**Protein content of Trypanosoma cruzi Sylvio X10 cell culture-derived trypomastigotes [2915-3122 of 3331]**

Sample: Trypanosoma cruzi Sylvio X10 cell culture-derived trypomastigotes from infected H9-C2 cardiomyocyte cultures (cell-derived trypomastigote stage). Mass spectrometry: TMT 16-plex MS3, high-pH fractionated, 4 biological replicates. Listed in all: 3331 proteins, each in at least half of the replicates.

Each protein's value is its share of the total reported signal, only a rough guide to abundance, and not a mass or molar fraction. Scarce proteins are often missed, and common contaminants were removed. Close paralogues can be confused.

2915. A0A2S1JL57 (Aldo/keto reductase)	24 ppm
2916. MOQ_007223 (Methylthioribose-1-phosphate isomerase) [K2MTK4]	24 ppm
2917. TCDM_01297 (Heat shock 70 kDa protein) [V5BUG8]	24 ppm
2918. TCDM_06144 (Uncharacterized protein) [V5BH59]	24 ppm
2919. TCDM_06535 (Uncharacterized protein) [V5BGK1]	24 ppm
2920. C3747_9g373 (CCAAT-binding factor domain-containing protein) [A0A2V2XFI8]	24 ppm
2921. C4B63_42g269 (Putative retrotransposon hot spot protein (RHS,)) [A0A2V2V4R8]	24 ppm
2922. C3747_35g119 (Putative inosine-guanine nucleoside hydrolase) [A0A2V2X131]	24 ppm
2923. C4B63_86g5 (Putative katanin) [A0A2V2UTY0]	24 ppm
2924. PZFP1 (Poly-zinc finger protein 1) [O77233]	24 ppm
2925. ECC02_013473 (Histidine kinase DNA gyrase B HSP90 like ATPase) [A0A7J6XIE0]	24 ppm
2926. TCDM_02494 (Serine-palmitoyl-CoA transferase) [V5BLV3]	24 ppm
2927. TCDM_07956 (CHAT domain-containing protein) [V5D9G5]	24 ppm
2928. C4B63_145g31 (Aldose 1-epimerase) [A0A2V2UHR1]	24 ppm
2929. TCDM_06430 (Trans-sialidase) [V5BBY2]	24 ppm
2930. C4B63_48g31 (Uncharacterized protein) [A0A2V2V2X6]	24 ppm
2931. C4B63_48g103 (CCAAT-binding factor domain-containing protein) [A0A2V2V2I6]	24 ppm
2932. C3747_10g433 (DNA-directed RNA polymerases I, II, and III subunit RPABC3) [A0A2V2XG36]	24 ppm
2933. C4B63_40g52 (Tetratricopeptide SHNi-TPR domain-containing protein) [A0A2V2V6U9]	24 ppm
2934. TCDM_02356 (FYVE, RhoGEF and PH domain-containing protein 2) [V5B6H7]	24 ppm
2935. TCDM_10533 (Pterin-4-alpha-carbinolamine dehydratase) [V5BBS4]	24 ppm
2936. TCDM_01901 (Oxidation resistance protein 1) [V5B802]	24 ppm, found in 3 of 4
2937. TCDM_00470 (Uncharacterized protein) [V5BWW0]	24 ppm
2938. C3747_11g502 (Transport protein particle (TRAPP) component) [A0A2V2XF52]	24 ppm
2939. C3747_32g165 (PSI domain-containing protein) [A0A2V2X2B1]	24 ppm
2940. TCDM_14454 (Dynein light chain) [V5BTL8]	24 ppm
2941. MOQ_001339 (Protein kinase domain-containing protein) [K2MT64]	24 ppm
2942. TCDM_14199 (U6 snRNA-associated Sm-like protein LSm5p) [V5BX96]	24 ppm
2943. Tc00.1047053506855.140 (Vesicule-associated membrane protein, putative) [Q4E1T0]	24 ppm
2944. ECC02_002331 (EF-hand domain-containing protein) [A0A7J6YEH8]	24 ppm
2945. TCDM_08994 (HMG box domain-containing protein) [V5D6Y9]	24 ppm
2946. TCDM_00146 (Plant heme peroxidase family profile domain-containing protein) [V5C2U7]	24 ppm
2947. Tc00.1047053511733.120 (Fas-binding factor 1 C-terminal domain-containing protein) [Q4D6Q3]	24 ppm
2948. C4B63_49g116 (Mitochondrial import receptor subunit) [A0A2V2V259]	23 ppm
2949. C4B63_30g225 (t-SNARE coiled-coil homology domain-containing protein) [A0A2V2VDH8]	23 ppm
2950. Tc00.1047053509791.160 (Nucleoporin) [Q4DNI1]	23 ppm
2951. C4B63_63g99 (Putative legume-like lectin) [A0A2V2UY44]	23 ppm
2952. C3747_33g237 (CDC16) [A0A2V2X1Z4]	23 ppm
2953. C3747_37g100 (Putative glycosyl transferase-like protein) [A0A2V2X0L5]	23 ppm
2954. C3747_2g282 (Uncharacterized protein) [A0A2V2XUB0]	23 ppm
2955. C4B63_19g181 (Ribosomal protein L23) [A0A2V2VM71]	23 ppm
2956. TCDM_02956 (Uncharacterized protein) [V5BUI1]	23 ppm
2957. Tc00.1047053504147.330 (Nucleoporin) [Q4DZL6]	23 ppm
2958. C4B63_111g36 (non-specific serine/threonine protein kinase) [A0A2V2UUE9]	23 ppm
2959. TCDM_04691 (Coiled-coil flagellar protein, move backward only 2) [V5DGR4]	23 ppm
2960. C4B63_9g253 (Variant surface glycoprotein) [A0A2V2VUL8]	23 ppm
2961. ECC02_004614 (Cleavage and polyadenylation specificity factor subunit 5) [A0A7J6Y715]	23 ppm
2962. C3747_356g29 (Transcription factor Pcc1) [A0A2V2V5L0]	23 ppm
2963. TCDM_04074 (Gamma-soluble NSF attachment protein) [V5BRU6]	23 ppm
2964. C4B63_48g166 (Uncharacterized protein) [A0A2V2V2W8]	23 ppm
2965. Tc00.1047053504153.360 (Succinyl-CoA:3-ketoacid-coenzyme A transferase) [Q4E2P8]	23 ppm
2966. C3747_168g405c (Uncharacterized protein) [A0A2V2V336]	23 ppm
2967. TCDM_06491 (Fungal lipase-like domain-containing protein) [V5AWH0]	23 ppm
2968. TCDM_07553 (Uncharacterized protein) [V5B9S2]	23 ppm
2969. TCDM_12384 (Retrotransposon hot spot (RHS) protein) [V5ACF5]	23 ppm
2970. Tc00.1047053511291.100 (Synaptobrevin-type transport protein, putative) [Q4DC37]	23 ppm
2971. Tc00.1047053508065.40 (BAP29/BAP31 transmembrane domain-containing protein) [Q4D7Z9]	23 ppm
2972. C4B63_2g33 (FCP1 homology domain-containing protein) [A0A2V2W0Z1]	23 ppm
2973. Tc00.1047053507795.100 (Mitochondrial ribosomal protein L3, putative) [Q4D087]	23 ppm
2974. TCDM_02056 (Uncharacterized protein) [V5BX06]	23 ppm
2975. C4B63_2g767 (EF-hand domain-containing protein) [A0A2V2W1E0]	23 ppm
2976. C4B63_55g66 (Amidase domain-containing protein) [A0A2V2V0U3]	23 ppm
2977. TCDM_05124 (Kinesin) [V5DFN8]	23 ppm
2978. ECC02_001507 (Ubiquitin-like domain-containing protein) [A0A7J6YFA7]	23 ppm
2979. Tc00.1047053507521.30 (Multifunctional methyltransferase subunit TRM112) [Q4DND4]	22 ppm
2980. C3747_66g82 (Uncharacterized protein) [A0A2V2WSU4]	22 ppm
2981. TCDM_09507 (Uncharacterized protein) [V5B9U0]	22 ppm
2982. C3747_4g767 (Scaffold protein Nfu/NifU N-terminal domain-containing protein) [A0A2V2XL61]	22 ppm
2983. C4B63_54g80 (Uncharacterized protein) [A0A2V2V118]	22 ppm
2984. C3747_1g174c (Dynein light chain roadblock) [A0A2V2VQP2]	22 ppm
2985. C3747_40g300c (Tim10-like domain-containing protein) [A0A2V2V6J5]	22 ppm
2986. C4B63_19g28 (EXPERA domain-containing protein) [A0A2V2VIF9]	22 ppm
2987. TCDM_08788 (ATPase) [V5D7E6]	22 ppm
2988. C3747_10g228 (Zinc finger, MYND-type containing 10) [A0A2V2XG33]	22 ppm
2989. TCDM_08288 (Dipeptidyl-peptidase 8-like serine peptidase) [V5B849]	22 ppm
2990. C3747_14g253 (Putative glycerol-3-phosphate acyltransferase) [A0A2V2XCR0]	22 ppm
2991. C4B63_53g216 (Putative retrotransposon hot spot (RHS) protein) [A0A2V2V3K6]	22 ppm
2992. C4B63_2g393 (RRM domain-containing protein) [A0A2V2W3P6]	22 ppm
2993. MOQ_005116 (RING-type E3 ubiquitin transferase (cysteine targeting)) [K2M7Q7]	22 ppm
2994. C3747_10g482 (Uncharacterized protein) [A0A2V2XEQ5]	22 ppm
2995. TCDM_01262 (Uncharacterized protein) [V5DQX9]	22 ppm
2996. TCDM_01392 (Calpain-like cysteine peptidase) [V5B8W5]	22 ppm
2997. Tc00.1047053509573.40 (RanBP2-type domain-containing protein) [Q4CUF1]	22 ppm
2998. TCDM_08061 (Vacuolar protein sorting-associated protein 13 DH-like domain-containing protein) [V5AT23]	22 ppm
2999. C4B63_18g183 (Putative damage-specific DNA binding protein) [A0A2V2VKB8]	22 ppm
3000. Tc00.1047053507213.40 (Trans-sialidase, putative) [Q4CZ65]	22 ppm
3001. Tc00.1047053508153.454 (Uncharacterized protein) [Q4E645]	22 ppm
3002. Tc00.1047053511817.240 (Ribosomal protein L9 domain-containing protein) [Q4DYA2]	22 ppm
3003. C4B63_12g318 (BSD domain-containing protein) [A0A2V2VQ14]	22 ppm
3004. TCDM_03072 (Uncharacterized protein) [V5B4K2]	22 ppm
3005. C3747_43g125 (Nodulin-like domain-containing protein) [A0A2V2WY51]	22 ppm
3006. TCDM_04168 (RING-type E3 ubiquitin transferase) [V5DI87]	22 ppm
3007. C4B63_42g179 (Ribosome biogenesis regulatory protein) [A0A2V2V526]	21 ppm
3008. Tc00.1047053510301.30 (Uncharacterized protein) [Q4D0P9]	21 ppm
3009. MOQ_001621 (Large ribosomal subunit protein mL43) [K2NT43]	21 ppm
3010. TCDM_05949 (Dynein regulatory complex protein 1/2 N-terminal domain-containing protein) [V5BD07]	21 ppm
3011. Tc00.1047053509553.30 (Ribonuclease mar1, putative) [Q4D0B0]	21 ppm
3012. C3747_246g26 (Cyclic nucleotide-binding domain-containing protein) [A0A2V2VN87]	21 ppm
3013. TCDM_01629 (Peroxisomal targeting signal type 2 receptor) [V5BPB2]	21 ppm
3014. TCDM_03071 (Uncharacterized protein) [V5BK27]	21 ppm
3015. TCDM_01990 (Secretory carrier-associated membrane protein) [V5B7L0]	21 ppm
3016. C4B63_70g101 (Uncharacterized protein) [A0A2V2UXB2]	21 ppm
3017. C4B63_7g396 (Uncharacterized protein) [A0A2V2VUG8]	21 ppm
3018. C4B63_17g180 (RRM domain-containing protein) [A0A2V2VKX7]	21 ppm
3019. Tc00.1047053506649.50 (Cytochrome c oxidase assembly factor, putative) [Q4DE34]	21 ppm
3020. TCDM_03927 (Protein kinase) [V5B2C1]	21 ppm
3021. TCDM_02935 (Phosphoribosylpyrophosphate synthetase) [V5BQA6]	21 ppm
3022. Tc00.1047053507035.120 (Uncharacterized protein) [Q4DNL4]	21 ppm
3023. C4B63_18g290 (RBR-type E3 ubiquitin transferase) [A0A2V2VQQ5]	21 ppm
3024. TCDM_00414 (Cilia- and flagella-associated protein 58 central coiled coil domain-containing protein) [V5BCD1]	21 ppm
3025. C4B63_227g5 (Transmembrane protein) [A0A2V2UK39]	21 ppm
3026. TCDM_00165 (Peroxin 19) [V5BY33]	21 ppm
3027. MOQ_000389 (Dynein intermediate chain, putative) [K2NJ06]	21 ppm
3028. C4B63_83g76 (Putative Isoprenylcysteine alpha-carbonyl methylesterase) [A0A2V2UX88]	21 ppm
3029. C4B63_28g179 (C2H2-type domain-containing protein) [A0A2V2VCJ8]	21 ppm
3030. C3747_26g205 (Uncharacterized protein) [A0A2V2XB70]	21 ppm
3031. C4B63_75g99 (Putative retrotransposon hot spot (RHS) protein) [A0A2V2UZY0]	21 ppm
3032. C4B63_4g118 (Hsp70 protein) [A0A2V2VYY7]	21 ppm
3033. C4B63_3g1102 (OTU domain-containing protein) [A0A2V2VZJ4]	21 ppm
3034. C4B63_170g30 (Putative calmodulin) [A0A2V2V472]	21 ppm
3035. TCDM_06903 (Uncharacterized protein) [V5BFN1]	21 ppm
3036. C4B63_34g366 (Uncharacterized protein) [A0A2V2V912]	20 ppm
3037. Tc00.1047053510431.20 (Uncharacterized protein) [Q4DXZ0]	20 ppm
3038. Tc00.1047053508879.10 (C3H1-type domain-containing protein) [Q4DXF5]	20 ppm
3039. ECC02_012267 (Glyceraldehyde 3-phosphate dehydrogenase NAD(P) binding domain-containing protein) [A0A7J6XKR5]	20 ppm
3040. C3747_202g17 (Putative translation initiation factor EIF-2b alpha subunit) [A0A2V2W2S3]	20 ppm
3041. C3747_282g12 (Splicing factor PTSR1 interacting protein) [A0A2V2VCC9]	20 ppm
3042. C4B63_14g78 (Putative Mechanosensitive ion channel MscS) [A0A2V2VMT6]	20 ppm
3043. MOQ_000964 (FYVE-type domain-containing protein) [K2PCN1]	20 ppm
3044. TCDM_02172 (Replication factor C) [V5BMW7]	20 ppm
3045. C3747_14g78 (Mitochondrial RNA binding protein) [A0A2V2XBE7]	20 ppm
3046. C4B63_11g78 (Uncharacterized protein) [A0A2V2VQP3]	20 ppm
3047. TCDM_03548 (RanBP2-type domain-containing protein) [V5B3B6]	20 ppm
3048. MOQ_009325 (C2 NT-type domain-containing protein) [K2MX96]	20 ppm
3049. C4B63_20g708c (Dynein light chain roadblock) [A0A2V2VHU3]	20 ppm
3050. TCDM_07892 (NADH-dependent fumarate reductase) [V5B917]	20 ppm
3051. TCDM_14392 (Mitochondrial RNA-binding protein 2) [V5AY48]	20 ppm
3052. Tc00.1047053504163.80 (BILBO1 N-terminal domain-containing protein) [Q4D4R6]	20 ppm
3053. Tc00.1047053506301.20 (Golgi reassembly stacking protein (GRASP homologue), putative) [Q4D0L6]	20 ppm
3054. C4B63_9g501 (Mucin-associated surface protein (MASP)) [A0A2V2VU46]	20 ppm
3055. TCTS-193 (Trans-sialidase homolog) [Q26965]	20 ppm
3056. C3747_21g194 (Putative exosome component CSL4) [A0A2V2X7V1]	20 ppm
3057. TCDM_00427 (Glycylpeptide N-tetradecanoyltransferase) [V5DTE0]	20 ppm
3058. Tc00.1047053505997.60 (Retrotransposon hot spot (RHS) protein, putative) [Q4DWB1]	20 ppm
3059. TCDM_00053 (Uncharacterized protein) [V5BCR5]	20 ppm
3060. C4B63_35g375 (Uncharacterized protein) [A0A2V2V8G3]	20 ppm
3061. Gpi (Glucose-6-phosphate isomerase) [Q6RZZ4]	20 ppm
3062. Tc00.1047053508961.79 (69 kDa paraflagellar rod protein, putative) [Q4D0N7]	20 ppm
3063. C3747_43g219 (Major facilitator superfamily domain-containing protein 1) [A0A2V2X0C3]	20 ppm
3064. TCDM_08781 (Double-strand-break repair protein rad21) [V5D7E1]	20 ppm
3065. C4B63_18g240 (Uncharacterized protein) [A0A2V2VMP0]	20 ppm
3066. C3747_247g16 (DRBM domain-containing protein) [A0A2V2VLW9]	20 ppm
3067. ECC02_004732 (Cyclic nucleotide-binding domain-containing protein) [A0A7J6Y7Y0]	20 ppm
3068. C4B63_24g183 (Engulfment and cell motility domain-containing protein) [A0A2V2VET3]	20 ppm
3069. C4B63_6g489 (Sas10 C-terminal domain-containing protein) [A0A2V2VYT2]	20 ppm
3070. MOQ_009391 (Cysteine proteinase, putative) [K2LVZ1]	19 ppm
3071. C4B63_2g448 (Putative Unc104-like kinesin) [A0A2V2W351]	19 ppm
3072. C3747_172g69 (Putative GTP-binding protein) [A0A2V2W7G2]	19 ppm
3073. C4B63_2g299 (Histidine phosphatase superfamily (Branch 1)) [A0A2V2W287]	19 ppm
3074. C3747_21g57 (Uncharacterized protein) [A0A2V2X8I7]	19 ppm
3075. TCDM_02626 (Uncharacterized protein) [V5BLL9]	19 ppm
3076. C4B63_2g536 (Putative diacylglycerol acyltransferase) [A0A2V2W5K4]	19 ppm
3077. TCDM_09277 (Amastin) [V5AQB9]	19 ppm
3078. Tc00.1047053510635.50 (Zinc-binding phosphatase, putative) [Q4D230]	19 ppm
3079. C4B63_293g10 (Protein MAK16 homolog) [A0A2V2UID2]	19 ppm
3080. MOQ_006274 (Secretory carrier-associated membrane protein) [K2MW22]	19 ppm
3081. C4B63_13g170 (Putative pumilio/PUF RNA binding protein 1) [A0A2V2VPB2]	19 ppm
3082. C4B63_26g317 (Threonyl/alanyl tRNA synthetase SAD domain-containing protein) [A0A2V2VDQ8]	19 ppm
3083. C3747_115g193 (HECT domain-containing protein) [A0A2V2WEY7]	19 ppm
3084. C3747_10g289 (Calmodulin) [A0A2V2XF78]	19 ppm
3085. C3747_488g5 (Uncharacterized protein) [A0A2V2UVK8]	19 ppm
3086. TCDM_04036 (Uncharacterized protein) [V5DIL5]	19 ppm
3087. C4B63_4g560 (Putative cation transporter) [A0A2V2VY69]	19 ppm
3088. C3747_33g113 (Nucleoporin) [A0A2V2X321]	19 ppm
3089. MOQ_002083 (Uncharacterized protein) [K2P9E5]	19 ppm
3090. C3747_14g68 (Multicopper oxidase) [A0A2V2XBR0]	19 ppm
3091. ECC02_000638 (Transmembrane protein, conserved) [A0A7J6YH86]	19 ppm
3092. C4B63_58g137 (Thioesterase domain-containing protein) [A0A2V2UZ38]	19 ppm
3093. C4B63_10g280 (Putative dihydrolipoamide dehydrogenase) [A0A2V2VRW4]	19 ppm
3094. C4B63_188g41 (Uncharacterized protein) [A0A2V2URT6]	19 ppm
3095. ECC02_003199 (Uncharacterized protein) [A0A7J6YAZ3]	19 ppm
3096. C3747_41g272 (HOOK N-terminal domain-containing protein) [A0A2V2WYS0]	19 ppm
3097. Tc00.1047053510187.240 (SAM-dependent MTase RsmB/NOP-type domain-containing protein) [Q4E4C7]	19 ppm
3098. TCDM_09573 (Golgin-84) [V5APN8]	19 ppm
3099. C4B63_272g24 (Putative retrotransposon hot spot (RHS) protein) [A0A2V2UIU1]	19 ppm
3100. TCDM_08114 (Uncharacterized protein) [V5BHI4]	19 ppm
3101. TCDM_08037 (Uncharacterized protein) [V5BHP8]	19 ppm
3102. Tc00.1047053507053.10 (50S ribosomal protein L7Ae, putative) [Q4DTK4]	19 ppm
3103. C4B63_144g23 (Uncharacterized protein) [A0A2V2USI4]	19 ppm
3104. C4B63_20g220 (Autophagy-related protein 27) [A0A2V2VHX4]	19 ppm
3105. Tc00.1047053509717.30 (Exportin-1/Importin-beta-like domain-containing protein) [Q4DMG8]	19 ppm
3106. TCDM_14168 (Uncharacterized protein) [V5BTM5]	19 ppm
3107. Tc00.1047053511143.12 (Microtubule-binding protein MIP-T3) [Q4CR32]	18 ppm
3108. TCDM_02039 (Uncharacterized protein) [V5DPB1]	18 ppm
3109. Tc00.1047053511391.180 (Golgi/lysosome glycoprotein, putative) [Q4DU57]	18 ppm
3110. MOQ_007276 (Septum formation inhibitor, Maf-like protein, putative) [K2NJ72]	18 ppm
3111. C4B63_18g312 (SET domain-containing protein) [A0A2V2VQN5]	18 ppm
3112. ECC02_001271 (Fumarylacetoacetase-like C-terminal domain-containing protein) [A0A7J6YHE2]	18 ppm
3113. Tc00.1047053507517.50 (Uncharacterized protein) [Q4D8U0]	18 ppm
3114. C3747_35g254 (FCP1 homology domain-containing protein) [A0A2V2X3A5]	18 ppm
3115. C4B63_42g270 (Putative retrotransposon hot spot (RHS) protein) [A0A2V2V7Q9]	18 ppm
3116. Tc00.1047053503891.30 (Phosphatidylinositol-4-phosphate 5-kinase, putative) [Q4D5V0]	18 ppm
3117. ECC02_001381 (Cystathione gamma lyase) [A0A7J6YFY5]	18 ppm
3118. C3747_12g29 (Miltefosine transporter beta subunit) [A0A2V2XF48]	18 ppm
3119. Tc00.1047053511127.360 (Bardet-Biedl syndrome 8 protein) [Q4E3Y7]	18 ppm
3120. C3747_139g58 (Putative malonyl-CoA decarboxylase, mitochondrial) [A0A2V2W8M4]	18 ppm
3121. C4B63_81g106 (Chaperonin HSP60, mitochondrial) [A0A2V2UV92]	18 ppm
3122. C3747_108g182 (Putative retrotransposon hot spot (RHS) protein) [A0A2V2WE34]	18 ppm